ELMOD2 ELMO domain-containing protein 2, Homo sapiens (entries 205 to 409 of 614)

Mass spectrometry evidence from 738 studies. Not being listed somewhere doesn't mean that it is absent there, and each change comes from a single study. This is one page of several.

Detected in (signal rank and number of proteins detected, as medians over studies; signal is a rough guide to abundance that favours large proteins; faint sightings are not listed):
- OMM2.3 cells; no. 2000 of 3300 (1 study)
- granulosa cells; no. 2400 of 4600 (2 studies, 2100 to 2700)
- HUVEC; no. 3300 of 8500 (3 studies, 3200 to 4500)
- blood neutrophils; no. 2200 of 4000 (6 studies, 1600 to 2700)
- KCNR cells; no. 3300 of 8700 (1 study)
- patient-derived tumoroids; no. 2900 of 6600 (1 study)
- A673 cells; no. 2700 of 5900 (2 studies, 2600 to 2900)
- bone marrow mesenchymal stem cells; no. 2600 of 5500 (2 studies, 2500 to 2800)
- SK-N-BE(2) cells (Homo sapiens with Human alphaherpesvirus 3); no. 2700 of 5600 (1 study)
- bile duct; no. 2400 of 4600 (1 study)
- mesenchymal stem cells; no. 2900 of 6800 (3 studies, 1500 to 4000)
- GAMG cells; no. 3000 of 7000 (2 studies, 2100 to 3900)
- RD cells; no. 3100 of 7700 (2 studies, 3000 to 3300)
- H460 cells; no. 2900 of 6500 (1 study)
- MCF10A cells; no. 2900 of 6800 (6 studies, 1800 to 3900)
- kidney tubular epithelial cells; no. 3400 of 9200 (1 study)
- HL-60 cells; no. 2700 of 5700 (3 studies, 2200 to 4000)
- myoblasts; no. 2100 of 3400 (1 study)
- MAST109 cells; no. 3400 of 8700 (1 study)
- MCF7 and T47D cells; no. 3100 of 7400 (1 study)
- mature monocyte-derived dendritic cells; no. 2200 of 3800 (1 study)
- ovarian tumor; no. 3100 of 7300 (3 studies, 3000 to 4000)
- HMy2.C1R cells; no. 3200 of 7700 (1 study)
- DKFZ-BT40 cells; no. 2700 of 5600 (1 study)
- synovial membrane; no. 3000 of 7000 (1 study)
- pancreatic ductal adenocarcinoma xenograft (Homo sapiens with Mus musculus); no. 1900 of 2800 (1 study)
- MKL-1 cells (Homo sapiens with Merkel cell polyomavirus); no. 2300 of 3900 (1 study)
- SW1463 cells; no. 3400 of 8600 (1 study)
- colon goblet cells; no. 3000 of 6800 (1 study)
- microglia; no. 3100 of 7200 (1 study)
- chronic lymphocytic leukemia cells; no. 2300 of 4000 (2 studies, 2200 to 2400)
- 1321N1 cells; no. 3800 of 11000 (1 study)
- LPS141 cells; no. 3000 of 6600 (1 study)
- NCI-H1568 cells; no. 3100 of 7200 (1 study)
- mesangial cells; no. 3100 of 6800 (1 study)
- A549 cells; no. 3200 of 7300 (18 studies, middle half 2500 to 3900)
- DLD-1 cells; no. 3000 of 6600 (5 studies, 1900 to 3200)
- HEK293 Flp-In cells; no. 3400 of 8400 (1 study)
- thoracic aorta; no. 3100 of 6800 (1 study)
- KYSE-270 cells; no. 3400 of 8300 (1 study)
- THP-1 macrophages; no. 2800 of 5600 (4 studies, 1600 to 3000)
- SNU-C5 cells; no. 3400 of 8000 (1 study)
- colon organoids; no. 3200 of 7500 (1 study)
- LS1034 cells; no. 3300 of 7900 (1 study)
- nasal epithelium ALI culture; no. 2500 of 4300 (1 study)
- muscle-tendon tissue; no. 2100 of 3000 (1 study)
- MDA-MB-231-LM2 cells; no. 2800 of 5600 (1 study)
- nasal epithelium ALI culture (Homo sapiens with Severe acute respiratory syndrome coronavirus 2); no. 2500 of 4300 (1 study)
- mature monocyte-derived dendritic cells (Homo sapiens with human herpesvirus 2); no. 2400 of 3800 (1 study)
- mature monocyte-derived dendritic cells (Homo sapiens with human herpesvirus 1); no. 2300 of 3800 (1 study)
- HPNE cells; no. 2700 of 4900 (1 study)
- AsPC-1 cells; no. 3100 of 6700 (1 study)
- cultured adipocytes; no. 2900 of 6000 (1 study)
- monocyte-derived mature dendritic cells (Homo sapiens with Human alphaherpesvirus 1); no. 2400 of 3900 (1 study)
- SK-OV-3 cells; no. 2700 of 4800 (3 studies, 2000 to 3100)
- pancreatic tumor; no. 3500 of 8200 (2 studies, 3000 to 4000)
- pancreatic tumor epithelium; no. 2200 of 3200 (1 study)
- cervical squamous cell carcinoma cells; no. 3100 of 6300 (1 study)
- bronchial epithelial cells; no. 2600 of 4600 (2 studies, 2200 to 3000)
- QBI-293 cells; no. 3200 of 7000 (1 study)
- olfactory mucosa; no. 2200 of 3300 (1 study)
- ARPE-19 cells; no. 3200 of 6600 (2 studies, 2800 to 3500)
- OVSAHO cells; no. 2700 of 5000 (1 study)
- PSN1 cells; no. 3700 of 8900 (1 study)
- cardiac organoids; no. 2800 of 5200 (2 studies, 2200 to 3400)
- Ewing sarcoma cells; no. 3300 of 7300 (1 study)
- thyroid gland; no. 2500 of 4100 (2 studies, 2200 to 2800)
- colorectal adenoma; no. 2800 of 5200 (2 studies, 2700 to 2900)
- bronchoalveolar lavage fluid; no. 2700 of 4600 (1 study)
- GP2d cells; no. 3200 of 6700 (1 study)
- enteroids; no. 3100 of 6300 (1 study)
- SU.86.86 cells; no. 3500 of 7900 (1 study)
- iPSC-derived cardiomyocyte differentiation culture; no. 2600 of 4400 (1 study)
- monocyte-derived mature dendritic cells (Homo sapiens with Human alphaherpesvirus 2); no. 2500 of 3900 (1 study)
- HCT116 cells; no. 3100 of 6300 (21 studies, middle half 2500 to 3700)
- craniopharyngioma; no. 2400 of 3600 (1 study)
- kidney tubulointerstitium; no. 3300 of 6800 (1 study)
- CuFi-5 cells; no. 2400 of 3700 (1 study)
- SEM cells; no. 3600 of 8100 (1 study)
- iPSC-derived cortical neurons; no. 3000 of 5500 (2 studies, 2200 to 3800)
- liver metastasis; no. 3400 of 7000 (1 study)
- DU145 cells; no. 3200 of 6200 (2 studies, 2900 to 3500)
- Calu-3 cells (Homo sapiens with Severe acute respiratory syndrome coronavirus 2); no. 3500 of 7400 (3 studies, 3000 to 3600)
- HFF-1 cells; no. 2800 of 4700 (4 studies, 2100 to 3700)
- HPAF-II cells; no. 2800 of 4900 (1 study)
- skin; no. 2800 of 5000 (4 studies, 2200 to 3400)
- LS174T cells; no. 3100 of 6000 (1 study)
- BxPC-3 cells; no. 2400 of 3400 (1 study)
- T47D cells; no. 3100 of 5700 (4 studies, 2400 to 4000)
- HT-1080 cells; no. 3700 of 8200 (3 studies, 3500 to 3900)
- urinary bladder; no. 2700 of 4600 (1 study)
- HEL cells; no. 3000 of 5500 (1 study)
- DKFZ-BT66 cells; no. 3100 of 5700 (1 study)
- lung adenocarcinoma cells; no. 3400 of 7100 (2 studies, 3400 to 3500)
- Calu-3 cells; no. 3500 of 7400 (2 studies, 3400 to 3600)
- MOLM-13 cells; no. 3600 of 7600 (2 studies, 3500 to 3700)
- neural progenitor cells; no. 3500 of 7300 (3 studies, 2000 to 4400)
- HFF-1 cells (Homo sapiens with Human betaherpesvirus 5); no. 2900 of 5100 (1 study)
- meibomian gland carcinoma cells; no. 2500 of 3800 (1 study)
- right atrial appendage; no. 2600 of 3900 (1 study)
- cortical organoids; no. 2900 of 4800 (3 studies, 1700 to 3100)
- colorectal tumor; no. 3700 of 8000 (2 studies, 2800 to 4600)
- colon mucosa; no. 2800 of 4600 (2 studies, 2700 to 2800)
- iPSC-derived macrophages; no. 3300 of 6400 (2 studies, 1900 to 4800)
- anterior lens capsule; no. 3100 of 5500 (1 study)
- monocyte-derived mature dendritic cells; no. 2600 of 3900 (1 study)
- OV231 cells; no. 3500 of 7200 (1 study)
- THP-1 cells; no. 3200 of 6000 (3 studies, 2100 to 3400)
- KM12SM cells; no. 3400 of 6700 (1 study)
- melanoma; no. 3600 of 7300 (3 studies, 2500 to 4900)
- COR-L24 cells; no. 3800 of 8500 (1 study)
- SNU-423 cells; no. 3400 of 6600 (1 study)
- IGROV1 cells; no. 3000 of 5200 (1 study)
- bronchial epithelial cells (Homo sapiens with Severe acute respiratory syndrome-related coronavirus); no. 3100 of 5400 (1 study)
- SK-N-BE(2)-C cells; no. 2900 of 4700 (1 study)
- WM239A cells; no. 3500 of 7200 (1 study)
- patient-derived glioblastoma cells; no. 2700 of 4100 (1 study)
- HEK293A cells; no. 2800 of 4400 (1 study)
- transplanted colon organoids; no. 2900 of 4700 (1 study)
- bronchial epithelial cells (Homo sapiens with Severe acute respiratory syndrome coronavirus 2); no. 3100 of 5400 (1 study)
- 1BR3-hTERT cells; no. 3600 of 7400 (1 study)
- OVCAR-8 cells; no. 3400 of 6600 (1 study)
- differentiated neural progenitor cells; no. 3300 of 5900 (1 study)
- gingival fibroblasts (Homo sapiens with Human alphaherpesvirus 1); no. 3100 of 5200 (1 study)
- SW480 cells; no. 3800 of 7900 (5 studies, 2900 to 4400)
- HPAC cells; no. 3300 of 6100 (1 study)
- blood outgrowth endothelial cells; no. 3900 of 8300 (1 study)
- T-ALL cells; no. 3700 of 7500 (1 study)
- Hep3B2.1-7 cells; no. 3500 of 6600 (1 study)
- interventricular septum; no. 3100 of 5400 (1 study)
- gastric cancer cell lines; no. 3700 of 7500 (1 study)
- KM12L4a cells; no. 3200 of 5600 (1 study)
- HFFF-TERT fibroblasts (Homo sapiens with Human betaherpesvirus 5); no. 3600 of 7000 (2 studies, 1900 to 5300)
- Jurkat cells; no. 3500 of 6800 (7 studies, 1800 to 4200)
- LM2 cells; no. 3700 of 7400 (1 study)
- SK-BR-3 cells; no. 3300 of 5700 (2 studies, 3100 to 3400)
- umbilical vein endothelial cells; no. 3500 of 6500 (1 study)
- WaGa cells (Homo sapiens with Merkel cell polyomavirus); no. 2800 of 4200 (1 study)
- hTERT RPE-1 cells; no. 3700 of 7100 (3 studies, 2500 to 4000)
- D283 Med cells; no. 4200 of 9600 (1 study)
- MM.1S cells; no. 3200 of 5400 (5 studies, 2000 to 3800)
- MDA-MB-231 cells; no. 3500 of 6500 (12 studies, middle half 2900 to 3800)
- ovarian carcinoma; no. 2900 of 4400 (1 study)
- U251 cells; no. 3600 of 6600 (2 studies, 3400 to 3700)
- BT-20 cells; no. 4000 of 8100 (1 study)
- bone marrow plasma cells; no. 3400 of 5900 (1 study)
- peripheral blood leukocytes; no. 2800 of 4100 (1 study)
- RC-K8 cells; no. 3900 of 7800 (1 study)
- CaOV3 cells; no. 3100 of 5000 (1 study)
- pericytes; no. 3600 of 6500 (1 study)
- memory T cells; no. 3300 of 5500 (1 study)
- organotypic epidermis; no. 3600 of 6700 (1 study)
- MCF-7 cells; no. 3700 of 7000 (14 studies, middle half 2600 to 4100)
- A2780 cells; no. 3600 of 6300 (2 studies, 2800 to 4300)
- jejunal enteroids; no. 3700 of 6700 (1 study)
- SK-MEL-2 cells; no. 3600 of 6600 (1 study)
- EOL-1 cells; no. 3400 of 5900 (1 study)
- Ramos cells; no. 3700 of 6700 (2 studies, 2800 to 4500)
- RPE1 cells; no. 3200 of 5100 (2 studies, 2600 to 3800)
- NCI-H929 cells; no. 4100 of 8500 (1 study)
- dermal microvascular endothelial cells; no. 3700 of 6700 (2 studies, 3300 to 4100)
- giant cell tumor of bone cells; no. 3800 of 7000 (1 study)
- articular chondrocytes; no. 3800 of 7200 (1 study)
- ML-2 cells; no. 3400 of 5800 (1 study)
- CD4+ CAR-T cells; no. 3200 of 5100 (1 study)
- iPSC-derived microglia; no. 3700 of 6700 (2 studies, 3600 to 3900)
- MEL202 R625G-DEG cells; no. 4000 of 7900 (1 study)
- HFFF-TERT fibroblasts (Homo sapiens with Vaccinia virus); no. 3800 of 6900 (2 studies, 3500 to 4100)
- osteosarcoma cells; no. 3800 of 7100 (1 study)
- ES-2 cells; no. 3200 of 4800 (1 study)
- fibroblasts (Homo sapiens with human cytomegalovirus); no. 3700 of 6600 (1 study)
- KURAMOCHI cells; no. 3200 of 5100 (1 study)
- VCaP cells; no. 3600 of 6300 (2 studies, 3400 to 3800)
- A549 cells (Homo sapiens with Human adenovirus C serotype 5); no. 3400 of 5600 (1 study)
- KGN cells; no. 3100 of 4600 (2 studies, 2800 to 3400)
- H441 cells; no. 4000 of 7700 (2 studies, 3800 to 4300)
- KM12C cells; no. 3800 of 6800 (1 study)
- iPSC-derived retinal pigment epithelium; no. 4000 of 7600 (1 study)
- pelvis; no. 3400 of 5400 (1 study)
- HFFF-TERT fibroblasts; no. 3800 of 6900 (2 studies, 3500 to 4200)
- liver endothelial cells; no. 4300 of 8400 (1 study)
- CD8+ CAR-T cells; no. 3700 of 6400 (1 study)
- Hs 578T cells; no. 3500 of 5800 (1 study)
- kidney tubules; no. 3300 of 5000 (1 study)
- pancreatic stroma; no. 3400 of 5300 (1 study)
- peripheral blood leukemia cells; no. 3500 of 5700 (2 studies, 3400 to 3700)
- cardiac endothelial cells; no. 4300 of 8400 (1 study)
- 143B cells; no. 3200 of 4500 (1 study)
- glioblastoma cells; no. 4000 of 7200 (3 studies, 3500 to 4400)
- CD4+CCR6+ T cells; no. 3300 of 5000 (1 study)
- JeKo-1 cells; no. 3500 of 5500 (1 study)
- KMS-34 cells; no. 3200 of 4700 (1 study)
- AC16 cells; no. 3800 of 6500 (2 studies, 3400 to 4200)
- blastocyst; no. 3600 of 5800 (1 study)
- Caco-2 cells (Homo sapiens with Severe acute respiratory syndrome coronavirus 2); no. 3400 of 5200 (3 studies, 3100 to 4200)
- A549-ACE2 cells (Homo sapiens with Severe acute respiratory syndrome coronavirus 2); no. 3600 of 5700 (3 studies, 2200 to 3800)
- OPM-2 cells; no. 4300 of 8100 (1 study)
- K562 cells; no. 3900 of 6900 (15 studies, middle half 3300 to 4200)
- ME-1 cells; no. 3600 of 5800 (1 study)
- Panc-1 cells; no. 4000 of 7200 (4 studies, 3700 to 4300)
- H1299 cells; no. 4100 of 7500 (2 studies, 4100 to 4200)
- SUM159PT cells; no. 3800 of 6400 (3 studies, 3000 to 4300)
- foreskin fibroblasts; no. 4100 of 7200 (1 study)
- K029A cells; no. 3800 of 6300 (1 study)
- right atrium; no. 3500 of 5200 (2 studies, 3400 to 3600)